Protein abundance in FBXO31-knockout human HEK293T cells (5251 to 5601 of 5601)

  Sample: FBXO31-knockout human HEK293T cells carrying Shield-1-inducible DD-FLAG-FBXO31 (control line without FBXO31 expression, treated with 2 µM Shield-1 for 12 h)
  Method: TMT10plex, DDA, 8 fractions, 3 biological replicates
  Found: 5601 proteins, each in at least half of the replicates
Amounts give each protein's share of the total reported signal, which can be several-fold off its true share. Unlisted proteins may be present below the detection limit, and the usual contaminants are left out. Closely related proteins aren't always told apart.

| gene | protein | share (ppm) |
| --- | --- | --- |
| ZHX1 | Zinc fingers and homeoboxes protein 1 | 10 |
| RECQL4 | ATP-dependent DNA helicase Q4 | 10 |
| PHAF1 | Phagosome assembly factor 1 | 10 |
| DIP2A | Disco-interacting protein 2 homolog A | 9.9 |
| MUL1 | Mitochondrial ubiquitin ligase activator of NFKB 1 | 9.9 |
| SLF2 | SMC5-SMC6 complex localization factor protein 2 | 9.9 |
| MMACHC | Cyanocobalamin reductase / alkylcobalamin dealkylase | 9.9 |
| ARID3A | AT-rich interactive domain-containing protein 3A | 9.9 |
| KANSL1 | KAT8 regulatory NSL complex subunit 1 | 9.9 |
| WIPF2 | WAS/WASL-interacting protein family member 2 | 9.8 |
| ATM | Serine-protein kinase ATM | 9.8 |
| MED25 | Mediator of RNA polymerase II transcription subunit 25 | 9.8 |
| VPS26C | Vacuolar protein sorting-associated protein 26C | 9.8 |
| STRADA | STE20-related kinase adapter protein alpha | 9.8 |
| PXMP2 | Peroxisomal membrane protein 2 | 9.6 |
| PDSS1 | All trans-polyprenyl-diphosphate synthase PDSS1 | 9.6 |
| PEX12 | Peroxisome assembly protein 12 | 9.6 |
| PIEZO1 | Piezo-type mechanosensitive ion channel component 1 | 9.6 |
| MBIP | MAP3K12-binding inhibitory protein 1 | 9.6 |
| GPR180 | Integral membrane protein GPR180 | 9.6 |
| IRS2 | Insulin receptor substrate 2 | 9.5 |
| RIPK2 | Receptor-interacting serine/threonine-protein kinase 2 | 9.5 |
| ACY1 | Aminoacylase-1 | 9.5 |
| ACTR1B | Beta-centractin | 9.5 |
| CHD3 | Chromodomain-helicase-DNA-binding protein 3 | 9.5 |
| DNAJC12 | DnaJ homolog subfamily C member 12 | 9.5 |
| CPSF4 | Cleavage and polyadenylation specificity factor subunit 4 | 9.4 |
| GTF2A1 | Transcription initiation factor IIA subunit 1 | 9.4 |
| ZNF483 | Zinc finger protein 483 | 9.4 |
| PANK3 | Pantothenate kinase 3 | 9.4 |
| TFAP2A | Transcription factor AP-2-alpha | 9.3 |
| RAB39B | Ras-related protein Rab-39B | 9.3 |
| PANK2 | Pantothenate kinase 2, mitochondrial | 9.3 |
| ESRP2 | Epithelial splicing regulatory protein 2 | 9.3 |
| EHHADH | Peroxisomal bifunctional enzyme | 9.3 |
| ANO6 | Anoctamin-6 | 9.3 |
| OTUD4 | OTU domain-containing protein 4 | 9.2 |
| SLC35F6 | Solute carrier family 35 member F6 | 9.1 |
| AKAP10 | A-kinase anchor protein 10, mitochondrial | 9.1 |
| SENP5 | Sentrin-specific protease 5 | 9.1 |
| PCSK6 | Proprotein convertase subtilisin/kexin type 6 | 9.1 |
| ZBTB48 | Zinc finger and BTB domain-containing protein 48 | 9 |
| LIMD1 | LIM domain-containing protein 1 | 9 |
| ALG11 | GDP-Man:Man(3)GlcNAc(2)-PP-Dol alpha-1,2-mannosyltransferase | 9 |
| BORCS5 | BLOC-1-related complex subunit 5 | 9 |
| TNRC6B | Trinucleotide repeat-containing gene 6B protein | 9 |
| ROR2 | Tyrosine-protein kinase transmembrane receptor ROR2 | 9 |
| MTM1 | Myotubularin | 9 |
| ZFP82 | Zinc finger protein 82 homolog | 8.9 |
| PTPRF | Receptor-type tyrosine-protein phosphatase F | 8.9 |
| TSC22D3 | TSC22 domain family protein 3 | 8.9 |
| TADA1 | Transcriptional adapter 1 | 8.9 |
| MARS2 | Methionine--tRNA ligase, mitochondrial | 8.9 |
| NAF1 | H/ACA ribonucleoprotein complex non-core subunit NAF1 | 8.9 |
| CLN6 | Ceroid-lipofuscinosis neuronal protein 6 | 8.8 |
| RRN3 | RNA polymerase I-specific transcription initiation factor RRN3 | 8.8 |
| TEX2 | Testis-expressed protein 2 | 8.8 |
| GPRASP2 | G-protein coupled receptor-associated sorting protein 2 | 8.8 |
| SUOX | Sulfite oxidase, mitochondrial | 8.8 |
| TRIM11 | E3 ubiquitin-protein ligase TRIM11 | 8.8 |
| CD58 | Lymphocyte function-associated antigen 3 | 8.8 |
| SV2A | Synaptic vesicle glycoprotein 2A | 8.8 |
| TM7SF2 | Delta(14)-sterol reductase TM7SF2 | 8.7 |
| DTWD1 | tRNA-uridine aminocarboxypropyltransferase 1 | 8.7 |
| ARHGEF26 | Rho guanine nucleotide exchange factor 26 | 8.7 |
| SERINC1 | Serine incorporator 1 | 8.7 |
| PSMC3IP | Homologous-pairing protein 2 homolog | 8.7 |
| UEVLD | Ubiquitin-conjugating enzyme E2 variant 3 | 8.7 |
| ICE2 | Little elongation complex subunit 2 | 8.7 |
| TMT1A | Thiol S-methyltransferase TMT1A | 8.6 |
| TAX1BP1 | Tax1-binding protein 1 | 8.6 |
| HAUS2 | HAUS augmin-like complex subunit 2 | 8.6 |
| NEPRO | Nucleolus and neural progenitor protein | 8.6 |
| PAXIP1 | PAX-interacting protein 1 | 8.6 |
| ZER1 | Protein zer-1 homolog | 8.5 |
| SEPTIN10 | Septin-10 | 8.5 |
| SLC12A4 | Solute carrier family 12 member 4 | 8.5 |
| GGA3 | ADP-ribosylation factor-binding protein GGA3 | 8.4 |
| DAP | Death-associated protein 1 | 8.4 |
| SIX1 | Homeobox protein SIX1 | 8.4 |
| PDLIM3 | PDZ and LIM domain protein 3 | 8.4 |
| CRIP2 | Cysteine-rich protein 2 | 8.3 |
| CRIPT | Cysteine-rich PDZ-binding protein | 8.3 |
| CPEB4 | Cytoplasmic polyadenylation element-binding protein 4 | 8.3 |
| GPBP1 | Vasculin | 8.3 |
| TBC1D22A | TBC1 domain family member 22A | 8.3 |
| DDA1 | DET1- and DDB1-associated protein 1 | 8.3 |
| HECA | Headcase protein homolog | 8.3 |
| XPR1 | Solute carrier family 53 member 1 | 8.2 |
| ZMYM1 | Zinc finger MYM-type protein 1 | 8.2 |
| GTF2H4 | General transcription factor IIH subunit 4 | 8.2 |
| ARHGAP18 | Rho GTPase-activating protein 18 | 8.2 |
| ZFP64 | Zinc finger protein 64 | 8.2 |
| KIF13B | Kinesin-like protein KIF13B | 8.1 |
| SNRNP48 | U11/U12 small nuclear ribonucleoprotein 48 kDa protein | 8.1 |
| NEK1 | Serine/threonine-protein kinase Nek1 | 8.1 |
| LRRC42 | Leucine-rich repeat-containing protein 42 | 8.1 |
| PTAR1 | Protein prenyltransferase alpha subunit repeat-containing protein 1 | 8.1 |
| FASTKD3 | FAST kinase domain-containing protein 3, mitochondrial | 8 |
| PUSL1 | tRNA pseudouridine synthase-like 1 | 8 |
| SF3B5 | Splicing factor 3B subunit 5 | 8 |
| PTPRK | Receptor-type tyrosine-protein phosphatase kappa | 8 |
| WDR87 | WD repeat-containing protein 87 | 8 |
| RMC1 | Regulator of MON1-CCZ1 complex | 8 |
| PSAP | Prosaposin | 8 |
| HOXA13 | Homeobox protein Hox-A13 | 7.9 |
| SCRN2 | Secernin-2 | 7.9 |
| RNF185 | E3 ubiquitin-protein ligase RNF185 | 7.9 |
| OSTC | Oligosaccharyltransferase complex subunit OSTC | 7.9 |
| IREB2 | Iron-responsive element-binding protein 2 | 7.9 |
| KANSL3 | KAT8 regulatory NSL complex subunit 3 | 7.8 |
| DHRS1 | Dehydrogenase/reductase SDR family member 1 | 7.8 |
| RBM23 | Probable RNA-binding protein 23 | 7.8 |
| TSPAN31 | Tetraspanin-31 | 7.8 |
| KIAA0753 | Protein moonraker | 7.8 |
| KIAA1671 | Uncharacterized protein KIAA1671 | 7.7 |
| VPS39 | Vam6/Vps39-like protein | 7.7 |
| AUTS2 | Autism susceptibility gene 2 protein | 7.7 |
| TDRD7 | Tudor domain-containing protein 7 | 7.7 |
| NRBP1 | Nuclear receptor-binding protein | 7.6 |
| MBOAT2 | Membrane-bound glycerophospholipid O-acyltransferase 2 | 7.6 |
| ROBO1 | Roundabout homolog 1 | 7.6 |
| PSEN1 | Presenilin-1 | 7.6 |
| MAP4K3 | Mitogen-activated protein kinase kinase kinase kinase 3 | 7.6 |
| HDHD3 | Haloacid dehalogenase-like hydrolase domain-containing protein 3 | 7.6 |
| FYTTD1 | UAP56-interacting factor | 7.6 |
| ST7 | Suppressor of tumorigenicity 7 protein | 7.5 |
| ZNF239 | Zinc finger protein 239 | 7.5 |
| ZNF277 | Zinc finger protein 277 | 7.5 |
| ZNF829 | Zinc finger protein 829 | 7.4 |
| PIGO | GPI ethanolamine phosphate transferase 3, catalytic subunit | 7.4 |
| BAG4 | BAG family molecular chaperone regulator 4 | 7.4 |
| JMJD1C | Probable JmjC domain-containing histone demethylation protein 2C | 7.4 |
| CA8 | Carbonic anhydrase-related protein | 7.3 |
| MSL1 | Male-specific lethal 1 homolog | 7.3 |
| GON4L | GON-4-like protein | 7.3 |
| SLC25A25 | Mitochondrial adenyl nucleotide antiporter SLC25A25 | 7.3 |
| CEP170B | Centrosomal protein of 170 kDa protein B | 7.3 |
| MSRB3 | Methionine-R-sulfoxide reductase B3 | 7.2 |
| ANGEL2 | Protein angel homolog 2 | 7.2 |
| ZBTB24 | Zinc finger and BTB domain-containing protein 24 | 7.2 |
| TTC7B | Tetratricopeptide repeat protein 7B | 7.2 |
| BET1L | BET1-like protein | 7.1 |
| AP1S1 | AP-1 complex subunit sigma-1A | 7.1 |
| KDM5A | Lysine-specific demethylase 5A | 7.1 |
| NEDD4 | E3 ubiquitin-protein ligase NEDD4 | 7.1 |
| TMEM177 | Transmembrane protein 177 | 7.1 |
| CHKA | Choline kinase alpha | 7.1 |
| CDT1 | DNA replication factor Cdt1 | 7 |
| LAMTOR3 | Ragulator complex protein LAMTOR3 | 7 |
| EN1 | Homeobox protein engrailed-1 | 7 |
| ATG101 | Autophagy-related protein 101 | 7 |
| TIMM8B | Mitochondrial import inner membrane translocase subunit Tim8 B | 7 |
| TEDC1 | Tubulin epsilon and delta complex protein 1 | 7 |
| ZNF182 | Zinc finger protein 182 | 7 |
| AVL9 | Late secretory pathway protein AVL9 homolog | 7 |
| HOXC4 | Homeobox protein Hox-C4 | 7 |
| ARHGAP21 | Rho GTPase-activating protein 21 | 7 |
| PEX16 | Peroxisomal membrane protein PEX16 | 7 |
| PIKFYVE | 1-phosphatidylinositol 3-phosphate 5-kinase | 6.9 |
| DGKZ | Diacylglycerol kinase zeta | 6.9 |
| GNPDA2 | Glucosamine-6-phosphate deaminase 2 | 6.9 |
| NCKIPSD | NCK-interacting protein with SH3 domain | 6.9 |
| GNA12 | Guanine nucleotide-binding protein subunit alpha-12 | 6.9 |
| SNX18 | Sorting nexin-18 | 6.9 |
| ZCCHC4 | rRNA N(6)-adenosine-methyltransferase ZCCHC4 | 6.9 |
| EEF2K | Eukaryotic elongation factor 2 kinase | 6.9 |
| ISL2 | Insulin gene enhancer protein ISL-2 | 6.8 |
| SNX8 | Sorting nexin-8 | 6.8 |
| CIR1 | Corepressor interacting with RBPJ 1 | 6.7 |
| BMP7 | Bone morphogenetic protein 7 | 6.7 |
| CKS2 | Cyclin-dependent kinases regulatory subunit 2 | 6.7 |
| CTIF | CBP80/20-dependent translation initiation factor | 6.7 |
| MRFAP1L2 | MORF4 family associated protein 1 like 2 | 6.6 |
| P3H3 | Prolyl 3-hydroxylase 3 | 6.6 |
| PDE4DIP | Myomegalin | 6.6 |
| SDSL | Serine dehydratase-like | 6.6 |
| PARVB | Beta-parvin | 6.6 |
| ARHGAP29 | Rho GTPase-activating protein 29 | 6.6 |
| SLAIN2 | SLAIN motif-containing protein 2 | 6.5 |
| APPBP2 | Amyloid protein-binding protein 2 | 6.5 |
| KANSL2 | KAT8 regulatory NSL complex subunit 2 | 6.5 |
| KLHL26 | Kelch-like protein 26 | 6.5 |
| PIGG | GPI ethanolamine phosphate transferase 2, catalytic subunit | 6.5 |
| TRAF7 | E3 ubiquitin-protein ligase TRAF7 | 6.4 |
| C2orf69 | Mitochondrial protein C2orf69 | 6.4 |
| ASNSD1 | Asparagine synthetase domain-containing protein 1 | 6.4 |
| IGSF3 | Immunoglobulin superfamily member 3 | 6.3 |
| COX20 | Cytochrome c oxidase assembly protein COX20, mitochondrial | 6.3 |
| ITGA5 | Integrin alpha-5 | 6.3 |
| TUBGCP5 | Gamma-tubulin complex component 5 | 6.3 |
| TRIOBP | TRIO and F-actin-binding protein | 6.2 |
| ZNF668 | Zinc finger protein 668 | 6.2 |
| STEAP3 | Metalloreductase STEAP3 | 6.2 |
| PTTG1 | Securin | 6.1 |
| EXTL2 | Exostosin-like 2 | 6.1 |
| ZFYVE9 | Zinc finger FYVE domain-containing protein 9 | 6.1 |
| MYPN | Myopalladin | 6.1 |
| NSUN6 | tRNA (cytosine(72)-C(5))-methyltransferase NSUN6 | 6.1 |
| IFT25 | Intraflagellar transport protein 25 homolog | 6 |
| ZNF691 | Zinc finger protein 691 | 6 |
| HABP4 | Intracellular hyaluronan-binding protein 4 | 5.9 |
| PIAS4 | E3 SUMO-protein ligase PIAS4 | 5.9 |
| PODXL2 | Podocalyxin-like protein 2 | 5.9 |
| FAM193A | Protein FAM193A | 5.9 |
| IFT172 | Intraflagellar transport protein 172 homolog | 5.9 |
| MTERF4 | Transcription termination factor 4, mitochondrial | 5.9 |
| HSPA2 | Heat shock-related 70 kDa protein 2 | 5.8 |
| ZFTRAF1 | Zinc finger TRAF-type-containing protein 1 | 5.7 |
| MRFAP1 | MORF4 family-associated protein 1 | 5.7 |
| ITFG1 | T-cell immunomodulatory protein | 5.7 |
| SLC15A4 | Solute carrier family 15 member 4 | 5.7 |
| ABR | Active breakpoint cluster region-related protein | 5.6 |
| DMAC2 | Distal membrane-arm assembly complex protein 2 | 5.6 |
| LIX1L | LIX1-like protein | 5.6 |
| DEGS1 | Sphingolipid delta(4)-desaturase DES1 | 5.6 |
| XPNPEP3 | Xaa-Pro aminopeptidase 3 | 5.6 |
| MRS2 | Magnesium transporter MRS2 homolog, mitochondrial | 5.6 |
| GTF2H1 | General transcription factor IIH subunit 1 | 5.5 |
| BAP1 | Ubiquitin carboxyl-terminal hydrolase BAP1 | 5.5 |
| CENPH | Centromere protein H | 5.5 |
| FKRP | Ribitol 5-phosphate transferase FKRP | 5.5 |
| MET | Hepatocyte growth factor receptor | 5.4 |
| PIGA | Phosphatidylinositol N-acetylglucosaminyltransferase subunit A | 5.4 |
| SLC12A9 | Solute carrier family 12 member 9 | 5.4 |
| KPNA5 | Importin subunit alpha-6 | 5.3 |
| FOXJ3 | Forkhead box protein J3 | 5.3 |
| MIER3 | Mesoderm induction early response protein 3 | 5.3 |
| EIF1AD | Probable RNA-binding protein EIF1AD | 5.2 |
| CMTM4 | CKLF-like MARVEL transmembrane domain-containing protein 4 | 5.2 |
| PFKFB3 | 6-phosphofructo-2-kinase/fructose-2,6-bisphosphatase 3 | 5.2 |
| SETMAR | Histone-lysine N-methyltransferase SETMAR | 5.1 |
| SCAI | Protein SCAI | 5.1 |
| GPAM | Glycerol-3-phosphate acyltransferase 1, mitochondrial | 5.1 |
| HLA-B | HLA class I histocompatibility antigen, B alpha chain | 5.1 |
| COQ8B | Atypical kinase COQ8B, mitochondrial | 5.1 |
| PCIF1 | mRNA (2'-O-methyladenosine-N(6)-)-methyltransferase | 5 |
| ARID1B | AT-rich interactive domain-containing protein 1B | 5 |
| RNF10 | E3 ubiquitin-protein ligase RNF10 | 4.9 |
| SREK1IP1 | Protein SREK1IP1 | 4.9 |
| B3GLCT | Beta-1,3-glucosyltransferase | 4.9 |
| SEPTIN3 | Neuronal-specific septin-3 | 4.8 |
| OCIAD2 | OCIA domain-containing protein 2 | 4.8 |
| PLPP3 | Phospholipid phosphatase 3 | 4.8 |
| DIS3L | DIS3-like exonuclease 1 | 4.7 |
| KXD1 | KxDL motif-containing protein 1 | 4.7 |
| TUSC1 | Tumor suppressor candidate gene 1 protein | 4.7 |
| NUS1 | Dehydrodolichyl diphosphate synthase complex subunit NUS1 | 4.7 |
| SESN1 | Sestrin-1 | 4.6 |
| CDX2 | Homeobox protein CDX-2 | 4.6 |
| CCDC88C | Protein Daple | 4.6 |
| LAMTOR1 | Ragulator complex protein LAMTOR1 | 4.5 |
| DIPK1B | Divergent protein kinase domain 1B | 4.5 |
| MXRA7 | Matrix-remodeling-associated protein 7 | 4.5 |
| SLC27A3 | Long-chain fatty acid transport protein 3 | 4.4 |
| CHSY1 | Chondroitin sulfate synthase 1 | 4.3 |
| EXD2 | Exonuclease 3'-5' domain-containing protein 2 | 4.3 |
| MCC | Colorectal mutant cancer protein | 4.3 |
| ZNF420 | Zinc finger protein 420 | 4.3 |
| SNTB1 | Beta-1-syntrophin | 4.2 |
| ESRRA | Steroid hormone receptor ERR1 | 4.2 |
| PLEKHG5 | Pleckstrin homology domain-containing family G member 5 | 4.2 |
| RPS29 | Small ribosomal subunit protein uS14 | 4.2 |
| APLP2 | Amyloid beta precursor like protein 2 | 4.1 |
| SNAPC4 | snRNA-activating protein complex subunit 4 | 4.1 |
| FAM3A | Protein FAM3A | 4.1 |
| RAD54B | DNA repair and recombination protein RAD54B | 4.1 |
| VPS37A | Vacuolar protein sorting-associated protein 37A | 4.1 |
| PRR14L | Protein PRR14L | 4 |
| LRRC8E | Volume-regulated anion channel subunit LRRC8E | 4 |
| NAXD | ATP-dependent (S)-NAD(P)H-hydrate dehydratase | 3.9 |
| MLKL | Mixed lineage kinase domain-like protein | 3.9 |
| PEX1 | Peroxisomal ATPase PEX1 | 3.9 |
| TRIM2 | Tripartite motif-containing protein 2 | 3.9 |
| ZIC5 | Zinc finger protein ZIC 5 | 3.8 |
| KLHDC10 | Kelch domain-containing protein 10 | 3.8 |
| POMGNT1 | Protein O-linked-mannose beta-1,2-N-acetylglucosaminyltransferase 1 | 3.8 |
| POFUT2 | GDP-fucose protein O-fucosyltransferase 2 | 3.8 |
| SLC31A1 | High affinity copper uptake protein 1 | 3.7 |
| CARMIL2 | Capping protein, Arp2/3 and myosin-I linker protein 2 | 3.6 |
| ZSCAN18 | Zinc finger and SCAN domain-containing protein 18 | 3.6 |
| ATP9A | Probable phospholipid-transporting ATPase IIA | 3.6 |
| RUFY2 | RUN and FYVE domain-containing protein 2 | 3.5 |
| MSRA | Mitochondrial peptide methionine sulfoxide reductase | 3.5 |
| LSM11 | U7 snRNA-associated Sm-like protein LSm11 | 3.5 |
| RLIM | E3 ubiquitin-protein ligase RLIM | 3.4 |
| SLC7A6OS | Probable RNA polymerase II nuclear localization protein SLC7A6OS | 3.4 |
| DPH7 | Diphthine methyltransferase | 3.4 |
| TSC1 | Hamartin | 3.3 |
| NME6 | Nucleoside diphosphate kinase 6 | 3.3 |
| SRF | Serum response factor | 3.3 |
| YIPF1 | Protein YIPF1 | 3.2 |
| MRM1 | rRNA methyltransferase 1, mitochondrial | 3.1 |
| PLEKHA7 | Pleckstrin homology domain-containing family A member 7 | 3.1 |
| PPP1R13B | Apoptosis-stimulating of p53 protein 1 | 3.1 |
| ZFP91 | E3 ubiquitin-protein ligase ZFP91 | 3 |
| EPB41L5 | Band 4.1-like protein 5 | 3 |
| DHX34 | Probable ATP-dependent RNA helicase DHX34 | 3 |
| MYBL2 | Myb-related protein B | 3 |
| SOWAHC | Ankyrin repeat domain-containing protein SOWAHC | 3 |
| TAOK3 | Serine/threonine-protein kinase TAO3 | 3 |
| ARPP19 | cAMP-regulated phosphoprotein 19 | 3 |
| CHD2 | Chromodomain-helicase-DNA-binding protein 2 | 2.9 |
| MCPH1 | Microcephalin | 2.9 |
| LARP1B | La-related protein 1B | 2.9 |
| SPRY4 | Protein sprouty homolog 4 | 2.9 |
| ANKRD13A | Ankyrin repeat domain-containing protein 13A | 2.9 |
| ERCC5 | DNA excision repair protein ERCC-5 | 2.8 |
| TTL | Tubulin--tyrosine ligase | 2.8 |
| MAFG | Transcription factor MafG | 2.8 |
| ZFP1 | Zinc finger protein 1 homolog | 2.8 |
| MIS18BP1 | Mis18-binding protein 1 | 2.8 |
| SMIM13 | Small integral membrane protein 13 | 2.8 |
| ALKBH1 | Nucleic acid dioxygenase ALKBH1 | 2.7 |
| DCAF6 | DDB1- and CUL4-associated factor 6 | 2.7 |
| UBE3D | E3 ubiquitin-protein ligase E3D | 2.7 |
| TIAM1 | Rho guanine nucleotide exchange factor TIAM1 | 2.7 |
| INPP4A | Inositol polyphosphate-4-phosphatase type I A | 2.6 |
| TERF1 | Telomeric repeat-binding factor 1 | 2.6 |
| IP6K1 | Inositol hexakisphosphate kinase 1 | 2.6 |
| POLR1F | DNA-directed RNA polymerase I subunit RPA43 | 2.5 |
| GALK2 | N-acetylgalactosamine kinase | 2.5 |
| KIAA0930 | Uncharacterized protein KIAA0930 | 2.3 |
| PHLPP1 | PH domain leucine-rich repeat-containing protein phosphatase 1 | 2.3 |
| SLC35E3 | Solute carrier family 35 member E3 | 2.3 |
| ITM2C | Integral membrane protein 2C | 2.2 |
| DNAJC30 | DnaJ homolog subfamily C member 30, mitochondrial | 2.2 |
| FUT8 | Alpha-(1,6)-fucosyltransferase | 2.1 |
| CPTP | Ceramide-1-phosphate transfer protein | 1.9 |
| ZNF667 | Zinc finger protein 667 | 1.9 |
| CCPG1 | Cell cycle progression protein 1 | 1.9 |
| LRSAM1 | E3 ubiquitin-protein ligase LRSAM1 | 1.8 |
| TBC1D20 | TBC1 domain family member 20 | 1.8 |
| MFHAS1 | Malignant fibrous histiocytoma-amplified sequence 1 | 1.7 |
| LMX1B | LIM homeobox transcription factor 1-beta | 1.7 |
| DZIP3 | E3 ubiquitin-protein ligase DZIP3 | 1.6 |
| CREB1 | Cyclic AMP-responsive element-binding protein 1 | 1.6 |
| GALNT1 | Polypeptide N-acetylgalactosaminyltransferase 1 | 1.6 |
| RNF14 | E3 ubiquitin-protein ligase RNF14 | 1.6 |
| PLEKHG2 | Pleckstrin homology domain-containing family G member 2 | 1.6 |
| ZBTB40 | Zinc finger and BTB domain-containing protein 40 | 1.5 |
| ZDHHC17 | Palmitoyltransferase ZDHHC17 | 1.5 |
| EXOC6B | Exocyst complex component 6B | 1.4 |
| MAN2C1 | Alpha-mannosidase 2C1 | 1.4 |
| ANKRD11 | Ankyrin repeat domain-containing protein 11 | 1.4 |
| PRMT9 | Protein arginine N-methyltransferase 9 | 1.3 |
| PPP1R14C | Protein phosphatase 1 regulatory subunit 14C | 1.3 |
| SELENON | Selenoprotein N | 1.2 |
| AP5S1 | AP-5 complex subunit sigma-1 | 1.1 |
| SHISA2 | Protein shisa-2 homolog | 0.66 |
| S100A8 | Protein S100-A8 | 0.45 |